**Protein abundance in human HCT116 colorectal cancer cells under DMSO vehicle control (1 to 311 of 7169)**

HCT116 is a widely used human colorectal carcinoma cell line. These cells received DMSO for 24 hours as the vehicle control in experiments testing the MEK inhibitor trametinib, which blocks RAS-MAPK signalling and was studied as a way to make rectal cancer more sensitive to radiation. Whole-cell lysates were analysed by label-free data-independent mass spectrometry.

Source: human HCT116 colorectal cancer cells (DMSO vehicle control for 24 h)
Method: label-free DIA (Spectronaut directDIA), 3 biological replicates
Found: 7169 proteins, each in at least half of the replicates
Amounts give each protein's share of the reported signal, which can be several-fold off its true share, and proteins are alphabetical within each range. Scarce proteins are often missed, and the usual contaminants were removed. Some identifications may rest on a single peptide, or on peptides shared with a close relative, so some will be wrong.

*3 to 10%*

| gene | name |
| --- | --- |
| ACTB | Actin, cytoplasmic 1 |

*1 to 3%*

| gene name | protein |
| --- | --- |
| EEF1A1 | Elongation factor 1-alpha 1 |
| H4C1 | Histone H4 |
| HSP90AA1 | Heat shock protein HSP 90-alpha |
| HSP90AB1 | Heat shock protein HSP 90-beta |

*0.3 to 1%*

| gene | protein |
| --- | --- |
| ANXA2 | Annexin A2 |
| ATP5F1A | ATP synthase F(1) complex subunit alpha, mitochondrial |
| EEF2 | Elongation factor 2 |
| ENO1 | Alpha-enolase |
| GAPDH | Glyceraldehyde-3-phosphate dehydrogenase |
| H1-4 | Histone H1.4 |
| H1-5 | Histone H1.5 |
| H2AC18 | Histone H2A type 2-A |
| H2BC18/H2BC9 | Histone H2B type 2-F |
| H3C15 | Histone H3.2 |
| HNRNPA1 | Heterogeneous nuclear ribonucleoprotein A1 |
| HSP90B1 | Endoplasmin |
| HSPA8 | Heat shock cognate 71 kDa protein |
| HSPD1 | 60 kDa heat shock protein, mitochondrial |
| KRT18 | Keratin, type I cytoskeletal 18 |
| KRT19 | Keratin, type I cytoskeletal 19 |
| KRT7 | Keratin, type II cytoskeletal 7 |
| KRT8 | Keratin, type II cytoskeletal 8 |
| NCL | Nucleolin |
| NPM1 | Nucleophosmin |
| PKM | Pyruvate kinase PKM |
| PRDX1 | Peroxiredoxin-1 |
| RDX | Radixin |
| RPSA | Small ribosomal subunit protein uS2 |
| S100A6 | Protein S100-A6 |
| TUBA1A | Tubulin alpha-1A chain |
| TUBB4B | Tubulin beta-4B chain |
| YWHAZ | 14-3-3 protein zeta/delta |

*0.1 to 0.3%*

| gene name | name |
| --- | --- |
| ACTBL2 | Beta-actin-like protein 2 |
| ACTC1 | Actin, alpha cardiac muscle 1 |
| ACTN1 | Alpha-actinin-1 |
| AHCY | Adenosylhomocysteinase |
| ALDOA | Fructose-bisphosphate aldolase A |
| ANXA1 | Annexin A1 |
| ATP5F1B | ATP synthase F(1) complex subunit beta, mitochondrial |
| ATP5PD | ATP synthase peripheral stalk subunit d, mitochondrial |
| BLOC1S2 | Biogenesis of lysosome-related organelles complex 1 subunit 2 |
| BSG | Basigin |
| CALR | Calreticulin |
| CCT3 | T-complex protein 1 subunit gamma |
| CCT4 | T-complex protein 1 subunit delta |
| CCT6A | T-complex protein 1 subunit zeta |
| CCT7 | T-complex protein 1 subunit eta |
| CCT8 | T-complex protein 1 subunit theta |
| CFL1 | Cofilin-1 |
| CLIC1 | Chloride intracellular channel protein 1 |
| DDX5 | Probable ATP-dependent RNA helicase DDX5 |
| EEF1B2 | Elongation factor 1-beta |
| EEF1D | Elongation factor 1-delta |
| EEF1G | Elongation factor 1-gamma |
| EFTUD2 | 116 kDa U5 small nuclear ribonucleoprotein component |
| EIF4A1 | Eukaryotic initiation factor 4A-I |
| EIF5A | Eukaryotic translation initiation factor 5A-1 |
| EZR | Ezrin |
| FASN | Fatty acid synthase |
| GSTO1 | Glutathione S-transferase omega-1 |
| GSTP1 | Glutathione S-transferase P |
| HAS1 | Hyaluronan synthase 1 |
| HMGA1 | High mobility group protein HMG-I/HMG-Y |
| HNRNPA0 | Heterogeneous nuclear ribonucleoprotein A0 |
| HNRNPA2B1 | Heterogeneous nuclear ribonucleoproteins A2/B1 |
| HNRNPA3 | Heterogeneous nuclear ribonucleoprotein A3 |
| HNRNPC | Heterogeneous nuclear ribonucleoproteins C1/C2 |
| HNRNPH1 | Heterogeneous nuclear ribonucleoprotein H |
| HNRNPK | Heterogeneous nuclear ribonucleoprotein K |
| HNRNPU | Heterogeneous nuclear ribonucleoprotein U |
| HSP90AA2P | Heat shock protein HSP 90-alpha A2 |
| HSP90AA4P | Putative heat shock protein HSP 90-alpha A4 |
| HSPA1A/HSPA1B | Heat shock 70 kDa protein 1A |
| HSPA5 | Endoplasmic reticulum chaperone BiP |
| HSPA9 | Stress-70 protein, mitochondrial |
| HSPE1 | 10 kDa heat shock protein, mitochondrial |
| LDHA | L-lactate dehydrogenase A chain |
| LDHB | L-lactate dehydrogenase B chain |
| LMNA | Prelamin-A/C |
| MDH2 | Malate dehydrogenase, mitochondrial |
| MON1A | Vacuolar fusion protein MON1 homolog A |
| MTHFD1 | C-1-tetrahydrofolate synthase, cytoplasmic |
| NME1 | Nucleoside diphosphate kinase A |
| NME2 | Nucleoside diphosphate kinase B |
| P4HB | Protein disulfide-isomerase |
| PA2G4 | Proliferation-associated protein 2G4 |
| PCBP2 | Poly(rC)-binding protein 2 |
| PDIA3 | Protein disulfide-isomerase A3 |
| PFN1 | Profilin-1 |
| PGK1 | Phosphoglycerate kinase 1 |
| PHB1 | Prohibitin 1 |
| PHB2 | Prohibitin-2 |
| PPIA | Peptidyl-prolyl cis-trans isomerase A |
| PRDX4 | Peroxiredoxin-4 |
| PRDX6 | Peroxiredoxin-6 |
| PSMA3 | Proteasome subunit alpha type-3 |
| RACK1 | Small ribosomal subunit protein RACK1 |
| RAN | GTP-binding nuclear protein Ran |
| RPL10A | Large ribosomal subunit protein uL1 |
| RPL15 | Large ribosomal subunit protein eL15 |
| RPL7 | Large ribosomal subunit protein uL30 |
| RPL7A | Large ribosomal subunit protein eL8 |
| RPL8 | Large ribosomal subunit protein uL2 |
| RPL9 | Large ribosomal subunit protein uL6 |
| RPLP0 | Large ribosomal subunit protein uL10 |
| RPLP1 | Large ribosomal subunit protein P1 |
| RPS14 | Small ribosomal subunit protein uS11 |
| RPS15A | Small ribosomal subunit protein uS8 |
| RPS16 | Small ribosomal subunit protein uS9 |
| RPS18 | Small ribosomal subunit protein uS13 |
| RPS2 | Small ribosomal subunit protein uS5 |
| RPS27A | Ubiquitin-ribosomal protein eS31 fusion protein |
| RPS3 | Small ribosomal subunit protein uS3 |
| RPS8 | Small ribosomal subunit protein eS8 |
| RTTN | Rotatin |
| SET | Protein SET |
| SLC25A3 | Solute carrier family 25 member 3 |
| SLC25A4 | ADP/ATP translocase 1 |
| SLC25A5 | ADP/ATP translocase 2 |
| TCP1 | T-complex protein 1 subunit alpha |
| TKT | Transketolase |
| TUBA4A | Tubulin alpha-4A chain |
| TUBB | Tubulin beta chain |
| TUBB3 | Tubulin beta-3 chain |
| TUFM | Elongation factor Tu, mitochondrial |
| TXN | Thioredoxin |
| VDAC2 | Non-selective voltage-gated ion channel VDAC2 |
| XRCC5 | X-ray repair cross-complementing protein 5 |
| YWHAE | 14-3-3 protein epsilon |
| ZNF2 | Zinc finger protein 2 |

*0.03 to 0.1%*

| gene name | protein name |
| --- | --- |
| ACLY | ATP-citrate synthase |
| ACOT7 | Cytosolic acyl coenzyme A thioester hydrolase |
| ACTN4 | Alpha-actinin-4 |
| AKAP12 | A-kinase anchor protein 12 |
| ALG13 | UDP-N-acetylglucosamine transferase subunit ALG13 |
| ANP32A | Acidic leucine-rich nuclear phosphoprotein 32 family member A |
| ANXA3 | Annexin A3 |
| ANXA5 | Annexin A5 |
| ARF1 | ADP-ribosylation factor 1 |
| ARHGDIA | Rho GDP-dissociation inhibitor 1 |
| ATP1A1 | Sodium/potassium-transporting ATPase subunit alpha-1 |
| ATP2A2 | Sarcoplasmic/endoplasmic reticulum calcium ATPase 2 |
| ATP5MG | ATP synthase F(0) complex subunit g, mitochondrial |
| ATP5MK | ATP synthase F(0) complex subunit k, mitochondrial |
| ATP8A1 | Phospholipid-transporting ATPase IA |
| BZW1 | eIF5-mimic protein 2 |
| C1orf167 | Uncharacterized protein C1orf167 |
| C1QBP | Complement component 1 Q subcomponent-binding protein, mitochondrial |
| CALM1/CALM2/CALM3 | Calmodulin-1 |
| CANX | Calnexin |
| CAP1 | Adenylyl cyclase-associated protein 1 |
| CCT2 | T-complex protein 1 subunit beta |
| CCT5 | T-complex protein 1 subunit epsilon |
| CDK1 | Cyclin-dependent kinase 1 |
| CKB | Creatine kinase B-type |
| CLPTM1 | Putative lipid scramblase CLPTM1 |
| CLTC | Clathrin heavy chain 1 |
| CMTM7 | CKLF-like MARVEL transmembrane domain-containing protein 7 |
| COX4I1 | Cytochrome c oxidase subunit 4 isoform 1, mitochondrial |
| CS | Citrate synthase, mitochondrial |
| CYB5B | Cytochrome b5 type B |
| CYP11B2 | Cytochrome P450 11B2, mitochondrial |
| DARS1 | Aspartate--tRNA ligase, cytoplasmic |
| DDOST | Dolichyl-diphosphooligosaccharide--protein glycosyltransferase 48 kDa subunit |
| DDX21 | Nucleolar RNA helicase 2 |
| DDX39B | Spliceosome RNA helicase DDX39B |
| DDX3X | ATP-dependent RNA helicase DDX3X |
| DHX9 | ATP-dependent RNA helicase A |
| EEF1A2 | Elongation factor 1-alpha 2 |
| EIF2S1 | Eukaryotic translation initiation factor 2 subunit 1 |
| EIF4A3 | Eukaryotic initiation factor 4A-III |
| EIF4G1 | Eukaryotic translation initiation factor 4 gamma 1 |
| EIF6 | Eukaryotic translation initiation factor 6 |
| EMG1 | Ribosomal RNA small subunit methyltransferase NEP1 |
| ERH | Enhancer of rudimentary homolog |
| ETFB | Electron transfer flavoprotein subunit beta |
| FABP5 | Fatty acid-binding protein 5 |
| FKBP4 | Peptidyl-prolyl cis-trans isomerase FKBP4 |
| FLNA | Filamin-A |
| FSCN1 | Fascin |
| GANAB | Neutral alpha-glucosidase AB |
| GCN1 | Stalled ribosome sensor GCN1 |
| GOT2 | Aspartate aminotransferase, mitochondrial |
| GPI | Glucose-6-phosphate isomerase |
| H1-2 | Histone H1.2 |
| H2AZ1/H2AZ2 | Histone H2A.Z |
| H2BC26 | Histone H2B type 3-B |
| HDAC2 | Histone deacetylase 2 |
| HNRNPD | Heterogeneous nuclear ribonucleoprotein D0 |
| HNRNPF | Heterogeneous nuclear ribonucleoprotein F |
| HNRNPM | Heterogeneous nuclear ribonucleoprotein M |
| HSP90AB4P | Putative heat shock protein HSP 90-beta 4 |
| HSPA4 | Heat shock 70 kDa protein 4 |
| HSPB1 | Heat shock protein beta-1 |
| HSPH1 | Heat shock protein 105 kDa |
| ILF2 | Interleukin enhancer-binding factor 2 |
| ILF3 | Interleukin enhancer-binding factor 3 |
| IMPDH2 | Inosine-5'-monophosphate dehydrogenase 2 |
| KPNB1 | Importin subunit beta-1 |
| LGALS1 | Galectin-1 |
| LMNB1 | Lamin-B1 |
| LMNB2 | Lamin-B2 |
| LRPPRC | Leucine-rich PPR motif-containing protein, mitochondrial |
| MCM5 | DNA replication licensing factor MCM5 |
| MCM7 | DNA replication licensing factor MCM7 |
| MIF | Macrophage migration inhibitory factor |
| MTA1 | Metastasis-associated protein MTA1 |
| MYH9 | Myosin-9 |
| NACA | Nascent polypeptide-associated complex subunit alpha, muscle-specific form |
| NASP | Nuclear autoantigenic sperm protein |
| NONO | Non-POU domain-containing octamer-binding protein |
| NOP58 | Nucleolar protein 58 |
| NQO1 | NAD(P)H dehydrogenase [quinone] 1 |
| NUDC | Nuclear migration protein nudC |
| ORC1 | Origin recognition complex subunit 1 |
| PABPC1 | Polyadenylate-binding protein 1 |
| PAICS | Bifunctional phosphoribosylaminoimidazole carboxylase/phosphoribosylaminoimidazole succinocarboxamide synthetase |
| PARK7 | Parkinson disease protein 7 |
| PCNA | Proliferating cell nuclear antigen |
| PDIA4 | Protein disulfide-isomerase A4 |
| PEBP1 | Phosphatidylethanolamine-binding protein 1 |
| PGAM1 | Phosphoglycerate mutase 1 |
| PGD | 6-phosphogluconate dehydrogenase, decarboxylating |
| PGR | Progesterone receptor |
| PLEC | Plectin |
| POLA1 | DNA polymerase alpha catalytic subunit |
| PPIB | Peptidyl-prolyl cis-trans isomerase B |
| PRDX2 | Peroxiredoxin-2 |
| PRDX3 | Thioredoxin-dependent peroxide reductase, mitochondrial |
| PRKDC | DNA-dependent protein kinase catalytic subunit |
| PSMA4 | Proteasome subunit alpha type-4 |
| PSMA5 | Proteasome subunit alpha type-5 |
| PSMA7 | Proteasome subunit alpha type-7 |
| PSMB1 | Proteasome subunit beta type-1 |
| PSMB6 | Proteasome subunit beta type-6 |
| PSMC1 | 26S proteasome regulatory subunit 4 |
| PTBP1 | Polypyrimidine tract-binding protein 1 |
| PTMA | Prothymosin alpha |
| PUF60 | Poly(U)-binding-splicing factor PUF60 |
| RAB11A | Ras-related protein Rab-11A |
| RAB28 | Ras-related protein Rab-28 |
| RAB7A | Ras-related protein Rab-7a |
| RANGAP1 | Ran GTPase-activating protein 1 |
| RBBP7 | Histone-binding protein RBBP7 |
| RPL11 | Large ribosomal subunit protein uL5 |
| RPL12 | Large ribosomal subunit protein uL11 |
| RPL13 | Large ribosomal subunit protein eL13 |
| RPL13A | Large ribosomal subunit protein uL13 |
| RPL14 | Large ribosomal subunit protein eL14 |
| RPL18 | Large ribosomal subunit protein eL18 |
| RPL19 | Large ribosomal subunit protein eL19 |
| RPL21 | Large ribosomal subunit protein eL21 |
| RPL22 | Large ribosomal subunit protein eL22 |
| RPL23A | Large ribosomal subunit protein uL23 |
| RPL27A | Large ribosomal subunit protein uL15 |
| RPL28 | Large ribosomal subunit protein eL28 |
| RPL29 | Large ribosomal subunit protein eL29 |
| RPL3 | Large ribosomal subunit protein uL3 |
| RPL31 | Large ribosomal subunit protein eL31 |
| RPL35 | Large ribosomal subunit protein uL29 |
| RPL4 | Large ribosomal subunit protein uL4 |
| RPL5 | Large ribosomal subunit protein uL18 |
| RPL6 | Large ribosomal subunit protein eL6 |
| RPLP2 | Large ribosomal subunit protein P2 |
| RPN1 | Dolichyl-diphosphooligosaccharide--protein glycosyltransferase subunit 1 |
| RPS10-NUDT3 | RPS10-NUDT3 readthrough |
| RPS11 | Small ribosomal subunit protein uS17 |
| RPS13 | Small ribosomal subunit protein uS15 |
| RPS20 | Small ribosomal subunit protein uS10 |
| RPS23 | Small ribosomal subunit protein uS12 |
| RPS3A | Small ribosomal subunit protein eS1 |
| RPS4X | Small ribosomal subunit protein eS4, X isoform |
| RPS5 | Small ribosomal subunit protein uS7 |
| RPS6 | Small ribosomal subunit protein eS6 |
| RPS7 | Small ribosomal subunit protein eS7 |
| RPS9 | Small ribosomal subunit protein uS4 |
| RUVBL1 | RuvB-like 1 |
| RUVBL2 | RuvB-like 2 |
| S100A10 | Protein S100-A10 |
| S100A11 | Protein S100-A11 |
| S100A4 | Protein S100-A4 |
| SEC61B | Protein transport protein Sec61 subunit beta |
| SFN | 14-3-3 protein sigma |
| SFXN1 | Sideroflexin-1 |
| SHMT2 | Serine hydroxymethyltransferase, mitochondrial |
| SLC3A2 | Amino acid transporter heavy chain SLC3A2 |
| SNRPD3 | Small nuclear ribonucleoprotein Sm D3 |
| SSBP1 | Single-stranded DNA-binding protein, mitochondrial |
| SSRP1 | FACT complex subunit SSRP1 |
| STIP1 | Stress-induced-phosphoprotein 1 |
| STOML2 | Stomatin-like protein 2, mitochondrial |
| SUPT16H | FACT complex subunit SPT16 |
| SYNCRIP | Heterogeneous nuclear ribonucleoprotein Q |
| TALDO1 | Transaldolase |
| TPI1 | Triosephosphate isomerase |
| TPM3 | Tropomyosin alpha-3 chain |
| TRIM28 | Transcription intermediary factor 1-beta |
| TUBB6 | Tubulin beta-6 chain |
| UBA1 | Ubiquitin-like modifier-activating enzyme 1 |
| UBE2N | Ubiquitin-conjugating enzyme E2 N |
| UQCRC2 | Cytochrome b-c1 complex subunit 2, mitochondrial |
| VARS1 | Valine--tRNA ligase |
| VCP | Transitional endoplasmic reticulum ATPase |
| VDAC1 | Non-selective voltage-gated ion channel VDAC1 |
| XRCC6 | X-ray repair cross-complementing protein 6 |
| YBX1 | Y-box-binding protein 1 |
| YWHAB | 14-3-3 protein beta/alpha |
| YWHAG | 14-3-3 protein gamma |
| YWHAH | 14-3-3 protein eta |
| YWHAQ | 14-3-3 protein theta |

Actin, histones, HSP90 isoforms, translation elongation factors and tubulins lead the list. Epithelial keratins 8, 18, 19 and 7 are prominent. Mitochondrial ATP synthase subunits and ADP/ATP translocase also rank among the more abundant proteins.